Title: Translocation protein SEC62 (SEC62) in Saccharomyces cerevisiae

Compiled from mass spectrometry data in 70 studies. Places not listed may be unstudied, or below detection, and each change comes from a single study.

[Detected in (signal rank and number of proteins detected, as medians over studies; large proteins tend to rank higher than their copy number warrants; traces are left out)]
  cultured cells | #1400 of 3400 (58 studies, middle half 1100 to 1700)
  meiotic cells | #1800 of 2600 (1 study)

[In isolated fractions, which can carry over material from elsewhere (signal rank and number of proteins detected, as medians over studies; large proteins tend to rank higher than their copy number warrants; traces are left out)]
  cultured cells, ER membranes, Elo3 immunoisolation | #24 of 2100 (1 study)
  cultured cells, ER membranes, Rtn1 immunoisolation | #48 of 1600 (1 study)
  cultured cells, carbonate-washed membranes | #240 of 2900 (1 study)
  cultured cells, vacuolar membrane | #260 of 2600 (1 study)
  cultured cells, 6,000 g pellet | #390 of 4000 (1 study)
  cultured cells, 3,000 g pellet | #450 of 3900 (1 study)
  cultured cells, chromatin | #480 of 4000 (1 study)
  cultured cells, 1,000 g pellet | #490 of 3900 (1 study)
  cultured cells, 12,000 g pellet | #530 of 3600 (1 study)
  cultured cells, vacuoles | #480 of 2000 (2 studies, 350 to 610)
  cultured cells, crude membranes | #750 of 3500 (1 study)
  cultured cells, mitochondria | #700 of 3000 (3 studies, 650 to 750)

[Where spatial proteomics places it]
  endoplasmic reticulum | yeast cells

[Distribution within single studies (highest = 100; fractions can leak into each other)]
  fractions of cultured cells: ER membranes, Rtn1 immunoisolation 100, carbonate-washed membranes 16, crude membranes 6, whole 3
  fractions of cultured cells: 3,000 g pellet 100, 6,000 g pellet 96, 1,000 g pellet 81, 12,000 g pellet 50, down to 24,000 g pellet 14

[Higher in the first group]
  tunicamycin (4 h) vs untreated — wild-type Saccharomyces cerevisiae cells grown in SCD medium — 1.7-fold (n=4)
  2 ug/ml tunicamycin (3 h) vs untreated — whole-cell homogenate of Saccharomyces cerevisiae (strain SSY122) cells grown in SCD medium — 1.8-fold (n=3)

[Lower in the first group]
  Zeocin vs untreated, in wild-type cells — chromatin fraction of alpha-factor G1-arrested Saccharomyces cerevisiae cells — 1.3-fold (n=3)
  Hsf1 depletion with Msn2/Msn4 deletion vs control strain, at 42 °C for 30 min — Saccharomyces cerevisiae anchor-away strain cells — 1.5-fold (n=3)
  desiccated and rehydrated soluble fraction vs total lysate — clarified lysate of Saccharomyces cerevisiae BY4742 cells from log-phase culture — 3.3-fold (n=3)

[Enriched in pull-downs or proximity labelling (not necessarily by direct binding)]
  His-Hsc82 pull-down vs untagged strain pull-down — cobalt-affinity pull-downs from UV-irradiated Saccharomyces cerevisiae W303 cells — quantified only in His-Hsc82 WT (n=3)
  ALFA-tagged Lcb1 pull-down vs untagged control pull-down — anti-ALFA pull-downs from Saccharomyces cerevisiae cells — 2.4-fold (n=3)

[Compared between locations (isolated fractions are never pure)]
  Elo3-isolated ER membranes vs whole cell lysate — Saccharomyces cerevisiae cells expressing Elo3 bait grown in SCD complete medium — 25-fold higher (n=3)
  Rtn1-isolated ER membranes vs whole cell lysate — Saccharomyces cerevisiae cells expressing Rtn1 bait grown in SCD complete medium — 24-fold higher (n=3)